Cricetulus griseus I79_010857 – DNA-directed RNA polymerase subunit

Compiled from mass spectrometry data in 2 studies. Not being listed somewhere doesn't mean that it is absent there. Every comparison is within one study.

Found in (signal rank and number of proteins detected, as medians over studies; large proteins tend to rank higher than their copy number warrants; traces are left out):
  CHO-K1GS cells  rank 1800 of 4700 (1 study)
  CHO-K1 cells  rank 2300 of 5000 (2 studies, 2100 to 2400)

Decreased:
  stationary phase (168 h) vs exponential growth phase (96 h) — non-antibody-producing CHO-K1GS cells grown in shake-flask culture — 1.7-fold (n=4)